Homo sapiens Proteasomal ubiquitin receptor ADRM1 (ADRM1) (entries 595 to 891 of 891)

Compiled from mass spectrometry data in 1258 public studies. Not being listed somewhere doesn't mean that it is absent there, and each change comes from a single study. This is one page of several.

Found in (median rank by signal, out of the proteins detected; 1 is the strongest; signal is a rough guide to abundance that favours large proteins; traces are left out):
* epidermal keratinocytes — #1700 of 3400 (2 studies, 1500 to 1900)
* thyroid — #1300 of 1900 (1 study)
* A549-ACE2 cells — #2200 of 5700 (3 studies, 1200 to 3100)
* kidney cortex — #2000 of 4600 (2 studies, 1700 to 2300)
* P12-ICHIKAWA cells — #1700 of 3300 (1 study)
* diffuse intrinsic pontine glioma cells — #1500 of 2600 (1 study)
* renal proximal tubular epithelial cells — #2600 of 7500 (1 study)
* OMM2.3 cells — #1700 of 3300 (1 study)
* ML-2 cells — #2300 of 5800 (1 study)
* organotypic epidermis — #2400 of 6700 (1 study)
* peripheral blood mononuclear cells — #2300 of 5700 (4 studies, 870 to 4300)
* stem cell-derived cerebral organoids — #2200 of 5600 (1 study)
* urine — #1500 of 2400 (2 studies, 1400 to 1500)
* Tig120 fibroblasts — #1800 of 3500 (1 study)
* endometrium — #1900 of 4000 (1 study)
* DKFZ-BT66 cells — #2300 of 5700 (1 study)
* glomeruli — #1300 of 1900 (3 studies, 410 to 2400)
* KM12SM cells — #2500 of 6700 (1 study)
* ascending colon — #1400 of 2300 (1 study)
* HBEC3-KT cells — #2000 of 4600 (1 study)
* HCCLM3 cells — #2300 of 5800 (1 study)
* sputum — #1500 of 2600 (1 study)
* CHLA-266 cells — #1600 of 2700 (1 study)
* rectal cancer — #1900 of 4000 (1 study)
* UPMM2 cells — #1700 of 3000 (1 study)
* Hs 578T cells — #2300 of 5600 (2 studies, 1200 to 3400)
* cortical organoids — #2100 of 4900 (4 studies, 1300 to 2300)
* meibomian gland carcinoma cells — #1900 of 3800 (1 study)
* RPTEC/TERT1 cells — #1800 of 3300 (2 studies, 1700 to 1900)
* monocytes — #1700 of 3000 (3 studies, 760 to 1800)
* blood platelets — #1700 of 3000 (2 studies, 1300 to 2100)
* astrocytes (Homo sapiens with Human immunodeficiency virus 1 with Severe acute respiratory syndrome coronavirus 2) — #2300 of 5600 (1 study)
* breast — #2000 of 4200 (4 studies, 250 to 4100)
* skeletal muscle fibers — #1400 of 2200 (1 study)
* peripheral blood leukocytes — #2000 of 4100 (1 study)
* lymphoblastoid cells — #1900 of 3600 (2 studies)
* CD4+CCR6+ T cells — #2200 of 5000 (1 study)
* jejunal mucosa — #2500 of 6400 (1 study)
* neuroblastoma cells — #1600 of 2700 (2 studies, 820 to 2400)
* renal proximal tubular epithelial cells (Homo sapiens with BK polyomavirus) — #2700 of 7500 (1 study)
* PL45 cells — #1600 of 2500 (1 study)
* HBLAK cells — #1500 of 2400 (1 study)
* T47D cells — #1900 of 3800 (7 studies, 540 to 3000)
* ovarian carcinoma — #2100 of 4400 (1 study)
* HepaRG cells — #1500 of 2300 (2 studies, 1400 to 1700)
* left ventricle — #2400 of 5600 (4 studies, 1600 to 2600)
* SGBS preadipocytes — #1600 of 2600 (1 study)
* iPSC-derived midbrain dopaminergic neurons — #2600 of 6800 (2 studies, 1300 to 3900)
* placental villi — #1800 of 3200 (1 study)
* synovial fibroblasts — #2000 of 4100 (2 studies, 1400 to 2600)
* 92-1 cells — #1700 of 2900 (1 study)
* exocrine pancreas parenchyma — #1600 of 2500 (1 study)
* C1R cells — #1500 of 2200 (1 study)
* proximal tubular epithelial cells — #2600 of 6400 (1 study)
* bronchial epithelial cells (Homo sapiens with Severe acute respiratory syndrome-related coronavirus) — #2400 of 5400 (1 study)
* brainstem organoids — #1800 of 3000 (1 study)
* H1944 cells — #1700 of 2700 (1 study)
* sonicate fluid — #1700 of 2700 (1 study)
* UPMM3 cells — #1900 of 3200 (1 study)
* craniopharyngioma — #2400 of 5300 (1 study)
* RERF-LC-KJ cells — #1900 of 3300 (1 study)
* pancreatic islets — #2200 of 4700 (3 studies, 1500 to 3200)
* bladder cancer cell lines — #2300 of 4900 (1 study)
* memory T cells — #2500 of 5500 (1 study)
* BT40 cells — #2300 of 4600 (1 study)
* anus — #1700 of 2600 (1 study)
* lentoid bodies — #3100 of 8700 (1 study)
* hippocampal graft (Homo sapiens with Mus musculus) — #2900 of 7600 (1 study)
* pancreatic ductal adenocarcinoma xenograft (Homo sapiens with Mus musculus) — #1800 of 2800 (1 study)
* right atrium — #2400 of 5200 (2 studies)
* liver — #2300 of 4800 (17 studies, middle half 1500 to 2800)
* low-density neutrophils — #1900 of 3200 (1 study)
* AML cells — #2600 of 5800 (4 studies, 960 to 2900)
* pheochromocytoma cells — #2100 of 3600 (1 study)
* parietal cortex — #2100 of 3700 (1 study)
* bile duct — #2300 of 4600 (1 study)
* neutrophils — #1900 of 3100 (4 studies, 1000 to 2100)
* intracellular in epithelial cells (Pseudomonas aeruginosa with Homo sapiens) — #2200 of 4200 (1 study)
* bronchial epithelial cells (Homo sapiens with Severe acute respiratory syndrome coronavirus 2) — #2500 of 5400 (1 study)
* kidney organoids — #2100 of 3800 (2 studies, 1800 to 2500)
* femoral artery — #2100 of 3600 (1 study)
* left atrium — #2500 of 5300 (1 study)
* ovarian clear cell carcinoma cells — #2700 of 6100 (1 study)
* pancreatic neuroendocrine neoplasm — #2900 of 7000 (1 study)
* iPSC-derived podocytes — #2000 of 3400 (1 study)
* naive T cells — #2500 of 5400 (1 study)
* WPMY-1 cells — #1900 of 3100 (1 study)
* RC-K8 cells — #3100 of 7800 (1 study)
* SW1710 cells — #1700 of 2500 (1 study)
* SNU-423 cells — #2800 of 6600 (1 study)
* white matter — #2900 of 6900 (1 study)
* thoracic aorta — #2900 of 6800 (1 study)
* THP-1 macrophages (Homo sapiens with Vaccinia virus) — #3000 of 7200 (1 study)
* right ventricle myocardium — #1800 of 2600 (1 study)
* KGN cells — #2300 of 4100 (1 study)
* Hep3B2.1-7 cells — #2900 of 6600 (1 study)
* AML blasts — #2700 of 5800 (2 studies, 2100 to 3400)
* BxPC-3 cells — #2100 of 3300 (3 studies, 1200 to 2100)
* WaGa cells (Homo sapiens with Merkel cell polyomavirus) — #2400 of 4200 (1 study)
* placental villi (Homo sapiens with Zika virus) — #2100 of 3200 (1 study)
* exocrine pancreas — #2800 of 5800 (2 studies, 2500 to 3100)
* cervical squamous cell carcinoma cells — #3000 of 6300 (1 study)
* temporal cortex — #2700 of 5300 (1 study)
* mesangial cells — #3100 of 6800 (1 study)
* acute myeloid leukemia cells — #2400 of 4300 (1 study)
* jejunal enterocytes — #2900 of 6200 (1 study)
* prostate tumor orthograft (Homo sapiens with Mus musculus) — #2100 of 3100 (1 study)
* lung tumor — #2600 of 4700 (5 studies, 2100 to 3600)
* prefrontal cortex — #3500 of 8500 (1 study)
* adipocytes — #2100 of 3000 (1 study)
* kidney — #2200 of 3600 (4 studies, 900 to 4300)
* 3D bone model — #2200 of 3300 (1 study)
* naive pluripotent stem cells — #2500 of 4300 (1 study)
* OMM2.5 cells — #2200 of 3400 (1 study)
* frontal cortex — #2300 of 3700 (3 studies, 2200 to 2400)
* MKL-1 cells (Homo sapiens with Merkel cell polyomavirus) — #2400 of 3900 (1 study)
* IMR-32 cells — #2100 of 3200 (1 study)
* RH36 cells — #2500 of 4300 (1 study)
* activated CD4+ T cells — #2300 of 3400 (1 study)
* cancer-associated fibroblasts — #3200 of 6700 (2 studies, 2800 to 3500)
* iPSC-derived microglia — #3200 of 6700 (2 studies, 3000 to 3400)
* olfactory bulb — #2200 of 3300 (1 study)
* blood — #2300 of 3400 (1 study)
* kidney tubulointerstitium — #3200 of 6800 (1 study)
* induced regulatory T cells — #2400 of 3500 (1 study)
* premotor cortex — #2400 of 3700 (1 study)
* honeycomb cyst airway — #2400 of 3500 (1 study)
* pluripotent stem cell-derived neurons — #2600 of 4100 (1 study)
* LM2 cells — #3500 of 7400 (1 study)
* PEO1 cells — #3300 of 6300 (1 study)
* vertebra — #3100 of 5700 (1 study)
* iPSC-derived macrophages — #2800 of 4500 (4 studies, 1200 to 4100)
* stem cell-derived cardiomyocyte aggregates — #2600 of 4000 (1 study)
* MCF7 and T47D cells — #3600 of 7400 (1 study)
* iPSC-derived cardiac cells — #3500 of 6800 (1 study)
* hESC-derived organoids — #3600 of 7200 (1 study)
* HFF-1 cells (Homo sapiens with Human betaherpesvirus 5) — #3000 of 5100 (1 study)
* LS1034 cells — #3800 of 7900 (1 study)
* HFF cells infected with parasites (Toxoplasma gondii with Homo sapiens) — #2800 of 4000 (1 study)
* nasal mucosa — #2700 of 4000 (1 study)
* iPSC-derived myoblasts — #3300 of 5700 (1 study)
* skin-derived mast cells — #2800 of 4100 (1 study)
* MDA-MB-231-LM2 cells — #3300 of 5600 (1 study)
* iPSC-derived dopaminergic neurons — #4200 of 8800 (1 study)
* OV231 cells — #3900 of 7200 (1 study)
* mammary xenograft tumor (Homo sapiens with Mus musculus) — #4200 of 8100 (1 study)
* Flp-In T-REx 293 cells — #4300 of 8300 (1 study)
* cultured breast cell line — #3900 of 6900 (1 study)
* Mast97 cells — #4500 of 8700 (1 study)
* skull — #3400 of 5100 (1 study)
* substantia nigra — #3600 of 5200 (1 study)
* pleura — #3700 of 5500 (1 study)
* KCNR cells — #4800 of 8700 (1 study)
* MAST109 cells — #5000 of 8700 (1 study)
* MFM223 and MDA-MB-231 cells — #4700 of 6900 (1 study)
* MEL202 R625G-DEG cells — #5300 of 7900 (1 study)
* D283 Med cells — #6500 of 9600 (1 study)

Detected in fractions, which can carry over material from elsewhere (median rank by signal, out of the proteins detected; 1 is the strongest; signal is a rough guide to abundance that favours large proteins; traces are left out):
* foreskin fibroblasts, nucleus — #340 of 4500 (1 study)
* iPSC-derived motor neurons, synaptosomes — #330 of 3300 (1 study)
* HEK293F cells, cytosol — #370 of 2900 (1 study)
* IMR-90 cells, soluble fraction — #590 of 7100 (1 study)
* foreskin fibroblasts, cytoplasm — #560 of 5900 (1 study)
* fibroblasts, cytosol — #600 of 6100 (1 study)
* fibroblasts, cytosol (Homo sapiens with Murine respirovirus) — #610 of 5900 (1 study)
* MDA-MB-231 cells, membranes — #630 of 4300 (1 study)
* P493-6 cells, membranes — #520 of 2700 (1 study)
* MDA-MB-231 cells, cytosol — #680 of 4200 (1 study)
* K562 cells, NP-40-soluble fraction — #820 of 5400 (1 study)
* HEK293F cells, cytoplasm — #980 of 5700 (1 study)
* MDA-MB-231 cells, nucleus — #880 of 4600 (1 study)
* MCF7 cells, extracellular vesicles — #690 of 2600 (1 study)
* IMR-90 cells, insoluble fraction — #1200 of 7300 (1 study)
* Jurkat cells, extracellular vesicles — #960 of 4600 (1 study)
* 16HBE14o- cells, microvesicles — #970 of 3800 (1 study)
* engineered vascular tissue, ECM-enriched extract (guanidine) — #1400 of 7800 (1 study)
* HCT116 cells, cytoplasm — #930 of 3200 (1 study)
* HBEC34-KT cells, culture medium — #1200 of 5000 (1 study)
* engineered vascular tissue, soluble extract — #1600 of 8100 (1 study)
* BEAS-2B cells, cytoplasm — #1100 of 3800 (1 study)
* Huh7 cells, cytoplasm — #1500 of 5700 (1 study)
* neuroblastoma xenograft, plasma membrane — #1300 of 4400 (1 study)
* naive pluripotent stem cells, chromatin — #1500 of 5600 (1 study)
* fibroblasts, nucleus (Homo sapiens with Murine respirovirus) — #1900 of 6600 (1 study)
* fibroblasts, nucleus — #2000 of 6600 (1 study)

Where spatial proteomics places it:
* proteasome — Flp-In 293 cells, HEK293 cells, U2OS cells, iPSC-CMs, A549 cells
* cytosol — NCI-H1975 cells, NCI-H2009 cells, NCI-H727 cells, iNeurons
* cytosol, including cytoskeleton — HCC827 cells, NCI-H322 cells, U251 cells

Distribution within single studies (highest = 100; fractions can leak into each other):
* HCC1419 cells 100, MCF7 cells 83, BT-20 cells 75, SUM149PT cells 73, down to HCC1143 cells 51
* U-937 cells 100, KG-1 cells 94, UT-7 cells 84, HEL92.1.7 cells 81, down to ML-2 cells 30
* U2OS cells 100, RPE1 cells 75, HCT116 cells 71, HEK293T cells 51
* PANC-1 cells 100, HPAC cells 92, SW1990 cells 89, AsPC-1 cells 50, down to Panc 10.05 cells 18
* GIN31 cells 100, GIN8 cells 60, astrocytes 29, GIN28 cells 27
* JHOC-5 cells 100, SK-OV-3 cells 86, NIH:OVCAR-3 cells 84, CaOV3 cells 73, down to KURAMOCHI cells 48
* reticulocytes 100, red blood cells 25, bone marrow reticulocytes 22
* fractions of neural stem cells: cytosol 100, whole 78, nucleus 22
* fractions of MDA-MB-231 cells: blebbisomes 100, motile vesicles 59, small extracellular vesicles 40, large extracellular vesicles 26

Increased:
* human A1847 ovarian cancer cells; dBET6-resistant vs parental: 1.6x (n=4)
* human A1847 ovarian cancer cells; thalidomide-degrader-resistant vs parental: 1.6x (n=4)
* human Calu-3 cells; SARS-CoV-2 infection (24 h) vs mock: 1.3x (n=3)
* formalin-fixed paraffin-embedded tissue from colorectal cancer patients; primary colorectal cancer tumour vs normal colon tissue: 1.7x (n=16)
* colon tissue from colorectal cancer patients; colorectal cancer tumor vs adjacent normal tissue: 1.6x (n=45)
* crude chromatin fraction of human HEK293 cells; heat shock vs control: 4.2x (n=3)
* human imBMEP-A immortalized bone marrow erythroid progenitor cells; day 7 vs day 0 of differentiation: 2x (n=8)
* human KOLF2.1J iPSCs differentiated into neurons in culture; day 14 of neuronal differentiation vs undifferentiated iPSCs: 1.8x (n=5)
* human KOLF2.1J iPSCs differentiated into neurons in culture; day 21 of neuronal differentiation vs undifferentiated iPSCs: 1.7x (n=5)
* lysosomes isolated by Lyso-IP from human K562 CRISPRi cells (total lysosomal extract); ATP6V1E1 knockdown vs non-targeting control: 1.4x (n=3)
* fresh-frozen tumour tissue from patients with liver or bile duct cancers; hepatocellular carcinoma vs intrahepatic cholangiocarcinoma on normal liver: 1.9x (n=6)
* RIPA-soluble protein fraction of human liver tissue; severe alcohol-related hepatitis vs healthy liver: 1.5x (n=11)
* human neuroblastoma cells; CREB knockdown vs control: 2.1x (n=3)
* formalin-fixed paraffin-embedded pancreas tissue from people; pancreatoblastoma vs normal: 1.9x (n=9)
* human induced pluripotent stem cell-derived retinal pigment epithelium monolayers; 48 h after enzymatic dissociation vs undissociated monolayer: 1.3x (n=3)
* human SKOV3-IP1 ovarian cancer cells; 500 nM decitabine vs untreated: 1.6x (n=3)
* human THP-1 cells; Semliki Forest virus infection vs mock: 1.7x (n=4)
* human U-2 OS osteosarcoma cells; 32 °C vs 37 °C in CPSF6 knockdown cells: 1.5x (n=4)

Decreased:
* primary human brain astrocytes cultured from healthy cortical tissue; HIV-1 and SARS-CoV-2 co-infection vs mock: 1.3x (n=3)
* human bone marrow-derived mesenchymal stromal cells expanded in culture; adipogenic differentiation (14 days) vs undifferentiated: 2.1x (n=5)
* human bone marrow reticulocytes vs human circulating reticulocytes isolated from peripheral blood; bone marrow (immature) reticulocytes vs circulating reticulocytes: 4.2x (n=4)
* human cerebral organoids derived from stem cells; day 25 vs day 0 of differentiation: 1.3x (n=4)
* human neocortex-derived neuroepithelial stem cell cultures; 60 days of differentiation vs undifferentiated stem cells: 2.4x (n=3)
* human neocortex-derived neuroepithelial stem cell cultures; 90 days of differentiation vs undifferentiated stem cells: 6.9x (n=3)
* human DLD-1 colorectal cancer cells; WEHI-092 (10 µM, 6 h) vs DMSO: 1.5x (n=5)
* human DLD-1 colorectal adenocarcinoma cells; WEHI-092 (6 h) vs DMSO: 1.5x (n=5)
* embryoid bodies differentiated from human H9 embryonic stem cells vs human H9 embryonic stem cells; embryoid body differentiation vs undifferentiated stem cells: 1.3x (n=3)
* human induced pluripotent stem cells undergoing hepatogenic differentiation; day 12 of hepatogenic differentiation vs day 0 undifferentiated: 1.9x (n=4)
* human induced pluripotent stem cells undergoing hepatogenic differentiation; day 12 of HC3X differentiation vs day 0 undifferentiated: 1.9x (n=4)
* human induced pluripotent stem cells undergoing hepatogenic differentiation; day 20 of HC3X differentiation vs day 0 undifferentiated: 1.7x (n=4)
* 3D spheroids of primary human hepatocytes; serum-free substitute vs fetal bovine serum at seeding, 3 weeks culture: 2.1x (n=4)
* human HMC3 microglial cells; narciclasine (24 h) vs DMSO: 1.6x (n=3)
* human HMC3 microglial cells; Torin2 (24 h) vs DMSO: 1.5x (n=3)
* human iPSC-derived NGN2-induced glial-free excitatory neurons (igNeurons) differentiated from iPSCs; day 40 neurons vs undifferentiated iPSCs: 1.5x (n=3)
* human induced pluripotent stem cells 201B7 vs human dermal fibroblasts HDF1388 in culture; iPSC 201B7 vs parental dermal fibroblasts: 1.8x (n=3)
* human Ff-I01 iPSCs differentiated into hepatocyte-like cells in 2D culture; day 13 of differentiation vs day 0 iPSCs: 1.3x (n=3)
* human MCF-7 breast cancer cells FACS-sorted from 3D spheroids; co-culture with neural progenitor cells vs spheroids alone: 1.4x (n=4)
* human MDA-MB-231 breast cancer cells; palbociclib (7 days) vs DMSO, in serum-containing medium: 1.4x (n=2)
* neural progenitor cells differentiated from human induced pluripotent stem cells vs human induced pluripotent stem cells; neural progenitor cells vs pluripotent stem cells: quantified only in iPSC (n=6)
* human PaTu-8902 pancreatic cancer cells; 500 nM brequinar (7 days) vs DMSO: 1.4x (n=3)
* human erythrocytes isolated from peripheral blood vs human circulating reticulocytes isolated from peripheral blood; erythrocytes vs circulating reticulocytes: 3.8x (n=4)
* human SW1222 colorectal cancer cells; hypoxia vs normoxia, both at pH 7.4: 1.5x (n=3)
* human SW620 colorectal adenocarcinoma cells vs human SW480 colorectal adenocarcinoma cells; SW620 vs SW480 cells: 1.3x (n=3)
* formalin-fixed paraffin-embedded testis biopsies from men with azoospermia; Sertoli cell only syndrome vs obstructive azoospermia with normal spermatogenesis: 1.5x (n=9)
* culture supernatant of human THP-1 cells; TNF plus cycloheximide (24 h) vs before treatment: 2.9x (n=4)

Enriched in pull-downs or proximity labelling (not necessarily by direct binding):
* streptavidin pull-downs of mitochondrial fractions from human cultured cells expressing TurboID (BF) fusions; ATP5A pull-down vs mitochondrial-targeted control, empty vector, DMSO: 2.2x (n=3)
* streptavidin pull-downs from human HCT116 cells; PSMB4-tagged pull-down vs untagged wild-type control, not crosslinked: 81x (n=3)
* streptavidin pull-downs from human HCT116 cells; RPN11-tag pull-down vs untagged wild-type control, both crosslinked: 250x (n=2)
* streptavidin pull-downs from human HCT116 cells; RPN11-biotin pull-down vs untagged wild-type control, not crosslinked: 980x (n=2)
* streptavidin pull-downs from human HCT116 cells; RPN1-biotin pull-down vs untagged wild-type control, not cross-linked: 2900x (n=2)
* streptavidin pull-downs from in situ SDA-photo-crosslinked human HCT116 cells; biotin-tagged PSMB4 pull-down vs untagged wild-type control, both crosslinked: 44x (n=3)
* streptavidin pull-downs of biotinylated proteins from human HEK293 (Flp-In T-REx) cells expressing PSMA4-miniTurbo vs streptavidin pull-downs of biotinylated proteins from human HEK293 (Flp-In T-REx) cells expressing miniTurbo alone; PSMA4-miniTurbo pull-down vs miniTurbo-only control pull-down, both untreated: 6.6x (n=4)
* anti-GFP pull-downs from human HEK293 cells; GFP-NRBP1 pull-down vs wild-type cells (no GFP), untreated: 2.4x (n=5, technical repeats)
* Strep-Tactin pull-downs from human HEK293T cell lysate; ubiquitin pull-down vs empty beads: 15x (n=3)
* Strep-Tactin pull-downs from human HEK293T whole cell extract; Strep-tagged ubiquitin pull-down vs empty beads: 22x (n=3)
* anti-GFP pull-downs from human HEK293T cells transiently expressing GFP-fusion proteins; GFP-TRIB2 pull-down vs GFP alone: 35x (n=3)
* streptavidin pull-downs from human HEK293T (Flp-In T-REx 293) cells with tetracycline-induced expression of the biotin ligase BirA*, grown with biotin; PSMC2-BirA* pull-down vs BirA* alone: 6.2x (n=4)
* anti-FLAG pull-downs from human HEK293T cells co-expressing Tri1 residues 1-128-Strep; FLAG-TRAF7 WD40 pull-down vs empty FLAG vector, with Tri1 1-128-Strep co-expressed: quantified only in WD40 bait, Tri1 1-128 (n=3)
* anti-HA pull-downs from human HepG2-NTCP cells transfected with empty vector or HA-tagged hepatitis B virus core protein; HBc-HA pull-down vs empty vector control pull-down: quantified only in HBc-HA (n=3)
* StcE E447D mucin pull-downs from human K562 leukemia cell lysate vs human K562 leukemia cell lysate; StcE E447D pull-down vs unenriched lysate: 10x (n=3)
* streptavidin pull-downs with biotinylated monobodies from human K562 cell lysate; D-DAM21 pull-down vs L-DAM21 pull-down: quantified only in D-DAM21 (n=3)
* streptavidin pull-downs of biotinylated proteins from human MRC-5/hTERT lung fibroblasts expressing TurboID fusions; STAT1-TurboID vs TurboID-GFP, no IFN-α2: 3.4x (n=3)
* streptavidin pull-downs of biotinylated proteins from human MRC-5/hTERT lung fibroblasts expressing TurboID fusions; STAT1-TurboID vs TurboID-GFP, both with IFN-α2 for 20 min: 3.8x (n=3)
* streptavidin pull-downs of biotinylated proteins from human MRC-5/hTERT lung fibroblasts expressing TurboID fusions; STAT1-TurboID vs TurboID-GFP, both with IFN-α2 for 120 min: 3x (n=3)
* streptavidin pull-downs from human cells with doxycycline-induced NRAS Q61R expression after 14 days of senescence induction; 673A-MA probe pull-down vs DMSO no-probe control: 5.2x (n=4)
* affinity enrichments from human SH-SY5Y cell extracts; ubiquitin bait vs empty beads: 13x (n=3)

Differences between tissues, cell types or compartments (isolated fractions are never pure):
* Homo sapiens; embryonal carcinoma cells vs foreskin fibroblasts: 1.8x higher (n=3)
* Homo sapiens CD4+ T cells; nucleus vs cytosol, resting cells: 3.1x lower (n=3)
* Homo sapiens CD4+ T cells; membrane/organelle fraction vs cytosol, resting cells: 2.1x lower (n=3)
* Homo sapiens cultured cells; nucleus vs cytoplasm in mock-infected cells: 5.8x lower (n=4)
* Homo sapiens; cultured fibroblasts vs cultured keratinocytes: 2x lower (n=5)
* Homo sapiens; fibroblasts vs iPSCs: 1.4x lower (n=3)
* Homo sapiens foreskin fibroblasts; nuclear vs cytoplasmic fraction, mock-infected: 2.3x higher (n=3)
* Homo sapiens HEK293F cells; nuclear fraction vs cytoplasmic fraction: 1.8x lower (n=4)
* human HEK293T cells expressing cleavable epitope-tagged SEC61b; microsomes vs cell lysate: 1.4x higher (n=3)
* Homo sapiens; HUVECs vs iPSCs: 1.6x higher (n=3)
* Homo sapiens; KURAMOCHI vs NIHOVCAR3 cells: 1.8x lower (n=6)
* Homo sapiens; KURAMOCHI vs CAOV3 cells: 1.5x lower (n=6)
* extracellular vesicles from human MDA-MB-231 breast cancer cells; MoVes vs small EVs: 1.5x higher (n=3)
* human neural stem cells; nucleus vs whole cell input: 3.4x lower (n=4)
* human neural stem cells; nucleus vs cytosol: 4.3x lower (n=4)
* Homo sapiens; SCC-25 cells vs HSC-6 cells: 1.6x lower (n=3)
* Homo sapiens; fibroblast-like synoviocytes vs mesenchymal stromal cells: 2.3x lower (n=5)

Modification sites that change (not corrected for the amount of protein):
* K379 ubiquitylation (GlyGly on lysine) (Q16186): left atrial appendage tissue of patients undergoing cardiac valve surgery; atrial fibrillation vs sinus rhythm: 2.1x higher (n=3)
* K42 ubiquitination (GlyGly-Lys) (Q16186): human A549-ACE2 cells; SARS-CoV-2 infection (24 h) vs mock: 8.8x higher (n=4)
* S15 phosphorylation (Q16186): human PANC-1 pancreatic carcinoma cells; vvDD-IL2 vaccinia virus infection vs mock: 2.3x higher (n=4)
* S19 phosphorylation (Q16186): human PANC-1 pancreatic carcinoma cells; vvDD-IL2 vaccinia virus infection vs mock: 3.3x higher (n=4)
* S211 phosphorylation (Q16186): human cardiac myocytes (HCM) in culture; 10% serum (10 min) vs untreated: 92x lower (n=4)
* S211 phosphorylation (Q16186): human OVCAR5 ovarian cancer cells; cisplatin for 24 h vs untreated, V5-CT45 cells: 2x higher (n=4)
* S211 phosphorylation (Q16186): human PANC-1 pancreatic carcinoma cells; vvDD-IL2 vaccinia virus infection vs mock: 2.3x higher (n=4)
* S213 phosphorylation (Q16186): human RPE-1 retinal pigment epithelial cells; kinase-dead DYRK1A(K188R)-SFB vs wild-type DYRK1A-SFB overexpression: 1.4x higher (n=4)
* S405 phosphorylation (Q16186): human HCT116 cells; Salmonella infection (30 min) vs uninfected: 2.2x higher (n=3)
* S405 phosphorylation (Q16186): human HCT116 cells; Salmonella infection (2 h) vs uninfected: 2.3x higher (n=3)
* S405 phosphorylation (Q16186): human foreskin fibroblast HFF-1 cells; monkeypox virus infection (24 h) vs mock: quantified only in MPXV 24 h (n=5)
* S405 phosphorylation (Q16186): human PANC-1 pancreatic carcinoma cells; vvDD-IL2 vaccinia virus infection vs mock: 2x higher (n=4)
* S405 phosphorylation (Q16186): human retinal pigment epithelial cells; okadaic acid vs untreated: 4.9x higher (n=3)
* T217 phosphorylation (Q16186): human BL-2 Burkitt lymphoma cells; 30 min anti-IgM stimulation vs unstimulated, both with DMSO solvent: 1.8x lower (n=2)
* T217 phosphorylation (Q16186): human cardiac myocytes (HCM) in culture; 10% serum (10 min) vs untreated: 3.2x higher (n=4)
* T217 phosphorylation (Q16186): human MIA PaCa-2 pancreatic cancer cells; MRTX1257 (24 h) vs DMSO: 1.8x lower (n=4)
* T217 phosphorylation (Q16186): human pluripotent stem cells differentiating into cerebral organoids; 8 days vs 0 min of differentiation: 1.3x lower (n=4)
* T217 phosphorylation (Q16186): human SW837 colorectal cancer cells; MRTX1257 (72 h) vs DMSO: 1.6x lower (n=4)